**Eya3 Protein phosphatase EYA3 in Mus musculus**

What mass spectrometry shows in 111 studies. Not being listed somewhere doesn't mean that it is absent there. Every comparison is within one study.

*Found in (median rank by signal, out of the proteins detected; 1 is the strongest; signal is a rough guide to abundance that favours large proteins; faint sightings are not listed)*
* muscle stem cells [#2200 of 6900 (1 study)]
* MH22a cells [#2200 of 6300 (1 study)]
* NSC-34 cells [#2400 of 6300 (1 study)]
* MutuDC cells [#2800 of 6400 (1 study)]
* activated CD4+ T cells [#2500 of 4600 (2 studies, 2300 to 2700)]
* activated B cells [#3300 of 7800 (2 studies, 2900 to 3700)]
* Th17 cells [#2900 of 6000 (1 study)]
* N9 microglia [#3000 of 6300 (1 study)]
* mast cells [#3100 of 6600 (1 study)]
* naive CD8+ T cells [#2500 of 4300 (1 study)]
* embryonic stem cells [#3200 of 7000 (8 studies, middle half 3000 to 3500)]
* MEF cells [#2800 of 5100 (1 study)]
* cortex [#3200 of 6700 (1 study)]
* retinal progenitor cells [#2700 of 4700 (1 study)]
* CD8+ T cells [#3500 of 7100 (9 studies, middle half 3100 to 4000)]
* hematopoietic progenitor cells [#3400 of 6600 (1 study)]
* T cells [#3600 of 7400 (1 study)]
* embryo head [#3700 of 7400 (1 study)]
* IMG microglial cells [#3800 of 7700 (2 studies, 3100 to 4500)]
* spinal cord stem cell cultures [#3800 of 7700 (1 study)]
* ovary [#3800 of 7900 (1 study)]
* gastruloids [#2900 of 4400 (1 study)]
* CD4+ T cells [#3700 of 7100 (5 studies, 3000 to 4400)]
* round spermatids [#3400 of 6100 (2 studies, 3000 to 3900)]
* lymph node T cells [#3700 of 7000 (1 study)]
* NIH-3T3 cells [#3600 of 6800 (1 study)]
* blastocyst [#2900 of 4200 (1 study)]
* hippocampus [#3700 of 6800 (1 study)]
* cytotoxic T cells [#3600 of 6600 (5 studies, 3000 to 4500)]
* bone marrow inflammatory monocytes [#3600 of 6700 (1 study)]
* spinal cord macrophages [#4100 of 8400 (1 study)]
* pancreatic epithelial cells [#3300 of 5400 (1 study)]
* pancreatic cancer organoids [#3300 of 5100 (1 study)]
* Hepa 1-6 cells [#3600 of 6100 (2 studies, 1900 to 5300)]
* mIMCD3 cells [#3400 of 5400 (1 study)]
* fibroblasts [#3200 of 4800 (1 study)]
* blood progenitor cells [#4200 of 8300 (1 study)]
* bone marrow-derived macrophages [#3800 of 6500 (3 studies, 3000 to 4400)]
* somites [#4100 of 7500 (1 study)]
* anterior presomitic mesoderm [#4100 of 7500 (1 study)]
* spermatocytes [#4000 of 7000 (1 study)]
* immortalized macrophages [#3400 of 4900 (1 study)]
* spermatogonia [#4100 of 7300 (1 study)]
* AML cells [#3600 of 5600 (1 study)]
* immortalized bone marrow-derived macrophages [#3900 of 6300 (1 study)]
* LM3 cells [#3700 of 5800 (1 study)]
* hepatoma cells [#4600 of 8600 (1 study)]
* iKras PDAC cells [#3600 of 5100 (1 study)]
* liver sinusoidal endothelial cells [#4100 of 6500 (1 study)]
* microglia [#4300 of 7400 (1 study)]
* head [#3800 of 5800 (1 study)]
* E0771 cells [#3900 of 6000 (1 study)]
* embryonic fibroblasts [#4600 of 8000 (6 studies, 3800 to 5400)]
* Ba/F3 cells [#3900 of 5700 (1 study)]
* spleen [#4800 of 8600 (3 studies, 4600 to 5800)]
* posterior presomitic mesoderm [#4500 of 7400 (1 study)]
* gonadal white adipocytes [#4500 of 7600 (1 study)]
* Th2 cells [#4400 of 7200 (2 studies)]
* BV-2 cells [#4100 of 6200 (3 studies, 3900 to 4700)]
* RAW264.7 cells [#4100 of 6200 (1 study)]
* pancreatic islets [#4900 of 8500 (2 studies, 3800 to 5900)]
* B cells [#4100 of 6000 (1 study)]
* peritoneal macrophages [#4400 of 6800 (1 study)]
* testis [#4900 of 8400 (3 studies, 4400 to 5500)]
* γδT17 cells [#4200 of 6100 (1 study)]
* thymus [#5100 of 7900 (2 studies, 4700 to 5400)]
* podocytes [#5000 of 7400 (1 study)]
* colon [#5800 of 9400 (2 studies, 4800 to 6800)]
* glomeruli [#6200 of 9700 (1 study)]

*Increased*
* primary B cells from mouse lymph nodes; activated vs naive: 2.4× (n=3)
* CD19+ B cells sorted from lymph nodes of adult C57BL/6 mice; LPS and IL-4 (24 h) vs naive: 1.9× (n=3)
* B cells purified from lymph nodes of adult C57BL/6 mice; anti-CD40 (40 h) vs naive: 2.1× (n=3)
* B cells purified from lymph nodes of adult C57BL/6 mice; anti-CD40 + IL-4 (40 h) vs naive: 2.1× (n=3)
* B cells purified from lymph nodes of adult C57BL/6 mice; anti-IgM (40 h) vs naive: 2.6× (n=3)
* B cells purified from lymph nodes of adult C57BL/6 mice; anti-IgM + anti-CD40 (40 h) vs naive: 2.7× (n=3); this study has 2 more such comparisons
* CD8+ T cells from wild-type mice; CD3/CD28 stimulation for 48 h vs not stimulated, Foxk1 knockout: 1.7× (n=4)
* mouse embryonic fibroblasts and early iPSC colonies during reprogramming with Yamanaka factors; day 3 vs day 0 of reprogramming, CYLD-deficient: 1.6× (n=3)
* immortalized mouse embryonic fibroblasts; Clpp knockout plus Lonp1 knockdown vs control: quantified only in CLPP KO + LONP1 KD (n=3)
* immortalized mouse embryonic fibroblasts; Lonp1 siRNA knockdown vs non-targeting siRNA, both in Clpp knockout cells: quantified only in CLPP KO + LONP1 KD (n=3)
* mouse embryonic stem cell-derived gastruloids; 48 h vs 0 h: 1.6× (n=3)
* mouse embryonic stem cell-derived gastruloids; 72 h vs 0 h: 1.5× (n=3)
* mouse embryonic stem cell-derived gastruloids; 96 h vs 0 h: 1.6× (n=3)
* immortalized mouse macrophages with CRISPR MARCKS knockout; LPS (24 h) vs untreated, in MARCKS knockout cells: 1.5× (n=3)

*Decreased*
* CD8 T cells from spleen of mice; Ant2 knockout vs wild type: quantified only in Wild type (n=5)
* EpCAM+ colonic epithelial cells sorted from distal colon of C57BL/6 mice; wild-type C. rodentium-attached cells (6 dpi) vs uninfected: 1.8× (n=3)
* EpCAM+ colonic epithelial cells sorted from distal colon of C57BL/6 mice; CRM12 C. rodentium-attached cells (6 dpi) vs uninfected: 1.6× (n=3)
* liver of male C57BL/6 mice; CCl4 vs olive oil control: 1.6× (n=3)
* cultured primary mouse mast cells; IgE and IL-33 vs untreated: 1.5× (n=4)
* cultured primary mouse mast cells; IL-4 and IL-33 vs untreated: 1.9× (n=4)
* cultured primary mouse mast cells; IgE, IL-4 and IL-33 vs untreated: 2.2× (n=4)
* mouse embryonic fibroblast (MEF) cells; osmotic stress (sucrose 450 mosm/L, 24 h) vs control medium, both Bpgm knockdown: 1.7× (n=5)
* oocytes isolated from mouse ovaries; postnatal day 5 vs day 2: 2.5× (n=6)
* spleen of C57BL/6J mice; 4 weeks vs 1 week of age: 1.5× (n=10)

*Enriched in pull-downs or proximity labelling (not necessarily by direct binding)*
* anti-HA pull-downs from mouse B3 pre-B cells; HA-IKZF1 wild-type pull-down vs control cells pull-down: 32× (n=3)
* streptavidin pull-downs from mouse gastruloids expressing a p300 proximity-labelling fusion; biotin-labelled p300 proximity pull-down vs no-biotin control: quantified only in Plus biotin (n=3)

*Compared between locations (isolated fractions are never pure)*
* mouse neural stem cells; nucleus vs whole cell input: 2× lower (n=4)
* mouse neural stem cells; nucleus vs cytosol: 2× lower (n=4)

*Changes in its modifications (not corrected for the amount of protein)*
* S194 phosphorylation (P97480): 3T3-L1 adipocytes differentiated in culture from fibroblasts; insulin stimulation vs no insulin, both untreated: quantified only in control insulin (n=4)
* S194 phosphorylation (P97480): mouse Ba/F3 pro-B cells expressing JAK2; JAK2 V617F vs wild-type JAK2, both untreated: 2.3× higher (n=4)
* S194 phosphorylation (P97480): mouse Ba/F3 pro-B cells expressing JAK2; EPO vs untreated, wild-type JAK2: 3.2× higher (n=4)
* S194 phosphorylation (P97480): mouse embryonic stem cells (E14TG2a) differentiated towards epiblast-like cells; 30 min of epiblast-like cell induction vs untreated: 10× higher (n=4)
* S194 phosphorylation (P97480): mouse embryonic stem cells (E14TG2a) differentiated towards epiblast-like cells; 1 h of epiblast-like cell induction vs untreated: 9.1× higher (n=4)
* S196 phosphorylation (P97480): mouse 3T3-L1 adipocytes differentiated in culture; insulin (100 nM, 10 min) vs no insulin, in control cells: quantified only in control insulin (n=6)
* S234 phosphorylation (P97480): mouse Ba/F3 pro-B cells expressing JAK2 V617F; Ybx1 shRNA knockdown vs non-targeting shRNA: 2.7× lower (n=4)
* S237 phosphorylation (P97480): mouse Ba/F3 pro-B cells expressing JAK2; EPO vs untreated, wild-type JAK2: quantified only in WT EPO (n=4)
* S375 phosphorylation (P97480): mouse Ba/F3 pro-B cells expressing JAK2; JAK2 V617F vs wild-type JAK2, both untreated: quantified only in V617F untreated (n=4)
* S375 phosphorylation (P97480): ULK1/ULK2 double knockout mouse embryonic fibroblasts; HBSS starvation (1 h) vs fed DMEM, in ULK1-re-expressing cells: 1.7× higher (n=5)
* T206 phosphorylation (P97480): mouse Ba/F3 pro-B cells expressing JAK2; JAK2 V617F vs wild-type JAK2, both untreated: quantified only in V617F untreated (n=4)
* T206 phosphorylation (P97480): ULK1/ULK2 double knockout mouse embryonic fibroblasts; HBSS starvation (1 h) vs fed DMEM, in ULK1-re-expressing cells: 1.9× lower (n=5)
* T206 phosphorylation (P97480): mouse NIH3T3 cell clones stably expressing human Erk1; day 3 vs day 1 after plating, wild-type Erk1: 7.5× lower (n=3)
* T206 phosphorylation (P97480): mouse NIH3T3 cell clones stably expressing human Erk1; day 3 vs day 1 after plating, Erk1 R84H: 2× lower (n=3)